**Saccharomyces cerevisiae FET4, Low-affinity Fe(2+) transport protein [P40988]**

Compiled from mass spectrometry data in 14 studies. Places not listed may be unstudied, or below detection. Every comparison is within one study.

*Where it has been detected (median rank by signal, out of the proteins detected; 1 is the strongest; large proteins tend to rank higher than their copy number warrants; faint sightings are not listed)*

- cultured cells — no. 2000 of 3800 (5 studies, 1300 to 2600)

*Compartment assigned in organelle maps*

- plasma membrane — yeast cells

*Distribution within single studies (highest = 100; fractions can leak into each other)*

- fractions of cultured cells: 3,000 g pellet 100, 1,000 g pellet 89, 6,000 g pellet 87, 12,000 g pellet 81, down to 78,000 g pellet 11

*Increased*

- 2 h recovery vs YPE growth, wild type, in Saccharomyces cerevisiae cells: 4.3-fold (n=3)
- antimycin A vs no antimycin A, 20 h glucose starvation, in haploid Saccharomyces cerevisiae cells grown in SCD medium: 3.2-fold (n=4)

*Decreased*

- 42 °C for 30 min vs 25 °C, in Saccharomyces cerevisiae cultures (total lysate): 2.8-fold (n=3)
- 42 °C for 30 min vs 25 °C, in insoluble pellet fraction of Saccharomyces cerevisiae cultures: 4.9-fold (n=3)
- 42 °C for 60 min vs 25 °C, wild type, in Saccharomyces cerevisiae cells: quantified only in WT pellet 25C (n=3)
- 42 °C for 60 min vs 25 °C, Hsf1-depleted Msn2/4-deleted cells, in Saccharomyces cerevisiae cells: 2.7-fold (n=3)
- desiccated and rehydrated soluble fraction vs total lysate, in clarified lysate of Saccharomyces cerevisiae BY4742 cells from log-phase culture: 2.3-fold (n=3)
- 2 ug/ml tunicamycin (3 h) vs untreated, in whole-cell homogenate of Saccharomyces cerevisiae (strain SSY122) cells grown in SCD medium: quantified only in untreated (n=3)
- PSD1 overexpression import stress vs no stress, in whole-cell lysates of W303 yeast expressing V5-Pdr3: 2-fold (n=3)
- glucose starvation in SC medium for 20 h vs exponential growth in glucose medium, in haploid Saccharomyces cerevisiae cells grown in SCD medium: 2.7-fold (n=4)
- prior heat shock vs no heat shock, 1 h glucose starvation, in haploid Saccharomyces cerevisiae cells grown in SCD medium: 2-fold (n=4)
- prior heat shock vs no heat shock, 1 h glucose starvation with antimycin A, in haploid Saccharomyces cerevisiae cells grown in SCD medium: 2-fold (n=4)
- prior heat shock vs no heat shock, 20 h glucose starvation with antimycin A, in haploid Saccharomyces cerevisiae cells grown in SCD medium: 2.5-fold (n=4)

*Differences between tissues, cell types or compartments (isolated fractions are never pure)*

- Elo3-isolated ER membranes vs whole cell lysate, in Saccharomyces cerevisiae cells expressing Elo3 bait grown in SCD complete medium: 7.8-fold higher (n=3)
- Rtn1-isolated ER membranes vs whole cell lysate, in Saccharomyces cerevisiae cells expressing Rtn1 bait grown in SCD complete medium: 8.1-fold higher (n=3)

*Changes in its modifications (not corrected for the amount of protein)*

- S35 phosphorylation (P40988): heat shock vs exponential growth, both untreated, in Saccharomyces cerevisiae cells grown in SD medium: 3.2-fold lower (n=3)
- S48 and/or S53 phosphorylation (P40988): starvation vs exponential growth, in Saccharomyces cerevisiae BY4741 cells: 2.2-fold lower (n=2)